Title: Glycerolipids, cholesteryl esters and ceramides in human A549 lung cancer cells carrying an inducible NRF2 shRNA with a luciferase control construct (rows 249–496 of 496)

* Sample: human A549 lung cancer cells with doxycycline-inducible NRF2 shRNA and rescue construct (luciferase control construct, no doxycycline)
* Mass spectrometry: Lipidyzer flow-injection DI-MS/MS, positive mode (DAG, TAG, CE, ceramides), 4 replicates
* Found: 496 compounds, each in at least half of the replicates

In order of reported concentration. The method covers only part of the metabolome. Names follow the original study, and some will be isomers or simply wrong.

name,found_in
TG 18:2_36:3,4/4
TG 18:1_37:3,4/4
TG 18:2_38:2,4/4
TG 16:1_33:2,4/4
TG 16:1_36:4,4/4
TG 16:1_31:1,4/4
DG 16:1_22:6,4/4
TG 14:1_36:2,4/4
TG 16:1_34:3,4/4
TG 16:0_36:7,4/4
TG 22:5_34:0,4/4
TG 22:5_34:2,4/4
TG 15:0_36:2,4/4
TG 18:0_38:5,4/4
TG 20:1_32:2,4/4
TG 18:0_33:0,4/4
TG 16:0_37:3,4/4
TG 20:4_34:0,4/4
TG 20:1_36:3,4/4
TG 15:0_32:0,4/4
TG 17:0_36:1,4/4
DG 14:1_18:1,4/4
CE 22:0,4/4
TG 16:0_38:0,4/4
TG 22:6_36:3,4/4
Cer 18:1;O2/14:0,4/4
TG 18:2_30:0,4/4
TG 20:1_30:0,4/4
TG 14:0_38:3,4/4
TG 18:1_37:0,4/4
TG 18:1_38:7,4/4
TG 18:2_32:2,4/4
TG 18:2_33:1,4/4
TG 16:1_38:5,4/4
TG 18:0_31:0,4/4
TG 22:4_36:2,4/4
DG 18:2_20:3,4/4
TG 20:0_34:2,4/4
TG 14:1_36:1,4/4
TG 18:3_34:1,4/4
DG 16:1_20:4,4/4
TG 20:0_32:0,4/4
TG 20:4_34:2,4/4
TG 20:0_32:1,4/4
DG 18:0_18:3,4/4
TG 16:0_37:0,4/4
TG 16:1_38:6,4/4
TG 22:6_32:2,4/4
TG 20:4_32:0,4/4
TG 18:0_40:7,4/4
TG 14:0_38:4,4/4
TG 16:1_40:6,4/4
TG 16:0_42:7,4/4
TG 17:0_34:0,4/4
TG 14:0_35:1,4/4
TG 18:0_36:4,4/4
Hex2Cer 24:0,4/4
TG 18:2_38:3,4/4
DG 18:1_20:5,3/4
TG 16:1_40:7,4/4
TG 20:4_32:1,4/4
TG 14:0_32:2,4/4
TG 14:0_30:0,4/4
TG 22:6_38:6,4/4
TG 14:0_33:1,4/4
TG 18:0_38:6,4/4
TG 18:1_28:1,4/4
TG 16:1_36:7,4/4
TG 14:0_36:0,4/4
TG 15:0_34:2,4/4
TG 20:3_36:3,4/4
Cer 18:0;O2/26:1,4/4
Cer 18:1;O2/20:0,4/4
HexCer 18:1;O2/20:0,4/4
TG 16:0_28:0,4/4
TG 18:0_40:6,4/4
TG 18:1_30:2,4/4
TG 20:4_36:4,4/4
TG 14:0_35:2,4/4
DG 14:0_14:0,4/4
TG 18:2_36:0,4/4
TG 18:2_35:1,4/4
TG 18:1_39:1,4/4
TG 20:2_30:0,4/4
TG 20:3_32:2,4/4
TG 22:4_32:1,4/4
TG 22:6_38:4,4/4
Hex2Cer 24:1,4/4
TG 20:2_32:2,4/4
TG 22:4_34:2,4/4
DG 18:2_22:4,4/4
TG 18:1_37:4,4/4
TG 18:1_26:0,4/4
TG 12:0_34:1,4/4
TG 20:2_36:3,4/4
TG 18:2_30:1,4/4
TG 16:0_39:1,4/4
HexCer 18:1;O2/14:0,4/4
TG 17:0_30:0,4/4
TG 15:0_36:1,4/4
TG 14:1_32:1,4/4
TG 14:1_34:2,4/4
TG 15:0_32:1,4/4
TG 22:6_30:1,4/4
TG 18:3_36:2,4/4
TG 18:2_34:3,4/4
TG 22:6_38:5,4/4
TG 18:1_40:8,4/4
TG 16:0_42:6,4/4
TG 15:0_34:0,4/4
TG 16:0_37:4,4/4
TG 18:1_29:0,4/4
TG 14:0_33:0,4/4
TG 22:4_32:0,4/4
TG 22:5_30:0,4/4
TG 18:2_31:0,4/4
TG 20:3_30:0,4/4
TG 16:1_28:0,4/4
TG 15:0_34:3,4/4
TG 18:2_38:1,4/4
TG 16:0_29:0,4/4
TG 18:1_36:6,4/4
TG 16:0_40:8,4/4
TG 18:2_33:0,4/4
TG 18:2_33:2,4/4
TG 18:2_38:4,4/4
TG 18:1_32:3,4/4
TG 18:0_38:7,4/4
TG 18:1_36:5,4/4
TG 22:5_32:2,4/4
TG 17:0_36:3,4/4
TG 14:0_38:5,4/4
TG 16:1_36:5,4/4
TG 16:0_36:6,4/4
TG 16:0_36:5,4/4
TG 16:0_30:2,4/4
TG 12:0_36:2,4/4
TG 22:4_34:0,4/4
TG 14:0_30:1,4/4
TG 20:5_34:1,4/4
TG 18:3_34:2,4/4
TG 20:1_34:3,4/4
TG 16:1_35:3,4/4
TG 22:6_34:3,4/4
TG 14:0_34:3,4/4
TG 22:5_36:3,4/4
TG 14:1_32:0,4/4
TG 20:4_36:0,4/4
TG 14:0_31:0,4/4
TG 20:4_38:2,4/4
TG 18:3_36:1,4/4
TG 18:1_34:4,4/4
TG 20:5_36:1,4/4
TG 17:0_32:2,4/4
TG 16:0_32:3,4/4
TG 14:1_34:0,4/4
HexCer 18:1;O2/18:1,4/4
TG 18:2_37:2,4/4
TG 20:2_36:4,4/4
TG 18:1_34:6,4/4
TG 22:5_36:4,4/4
TG 18:3_34:0,4/4
DG 18:2_20:4,4/4
TG 18:2_38:6,4/4
TG 15:0_36:3,4/4
TG 18:2_38:5,4/4
TG 20:4_33:1,4/4
TG 18:3_32:1,4/4
TG 18:0_28:0,4/4
TG 22:6_36:4,4/4
TG 16:0_28:1,4/4
TG 20:3_34:3,4/4
TG 20:2_34:3,4/4
TG 22:5_38:5,4/4
TG 20:0_32:2,4/4
TG 20:0_36:3,4/4
TG 18:3_32:0,4/4
TG 18:2_36:4,4/4
TG 15:0_40:7,4/4
TG 20:5_36:2,4/4
TG 14:0_38:6,4/4
TG 20:4_38:3,4/4
TG 20:4_36:3,4/4
TG 20:5_32:0,4/4
TG 17:0_30:1,4/4
TG 20:4_35:1,4/4
TG 18:0_26:0,4/4
TG 12:0_36:1,4/4
TG 18:2_40:7,4/4
TG 20:3_30:1,4/4
TG 18:2_31:1,4/4
TG 20:5_34:0,4/4
TG 12:0_32:0,4/4
TG 18:0_30:2,4/4
TG 20:4_31:0,4/4
TG 18:0_32:3,4/4
TG 18:1_29:1,4/4
TG 18:2_35:0,4/4
HexCer with a 20:1 acyl chain,4/4
TG 20:5_34:2,4/4
TG 16:0_26:0,3/4
TG 18:2_37:3,3/4
TG 18:1_24:0,4/4
TG 20:4_30:0,4/4
TG 18:0_34:4,4/4
TG 18:0_28:1,4/4
TG 16:0_34:4,4/4
TG 12:0_34:0,4/4
TG 20:4_33:0,4/4
TG 17:0_34:3,4/4
TG 15:0_30:0,4/4
TG 14:0_36:4,4/4
TG 18:2_28:0,4/4
TG 18:1_28:2,4/4
TG 22:4_36:3,4/4
TG 16:1_30:2,4/4
TG 18:2_40:6,4/4
TG 18:2_40:5,4/4
TG 12:0_34:2,4/4
TG 22:5_38:6,4/4
TG 20:1_36:4,4/4
TG 20:5_32:1,4/4
TG 20:4_32:2,3/4
TG 16:1_28:1,4/4
TG 20:3_36:4,4/4
TG 20:4_38:4,4/4
TG 18:1_27:0,4/4
TG 16:0_33:3,4/4
TG 14:0_33:2,4/4
TG 20:3_38:5,4/4
TG 12:0_32:1,4/4
TG 22:4_30:0,4/4
TG 18:0_36:5,4/4
TG 16:0_29:1,3/4
TG 22:5_34:3,3/4
TG 15:0_32:2,3/4
TG 18:1_26:1,4/4
TG 20:0_32:3,3/4
TG 18:2_33:3,4/4
TG 20:4_38:5,4/4
TG 14:1_36:3,4/4
TG 18:2_37:1,4/4
TG 18:2_37:0,4/4
TG 20:4_38:6,4/4
TG 18:3_36:3,4/4
TG 18:3_38:4,4/4
TG 22:5_36:5,4/4
TG 20:4_33:2,3/4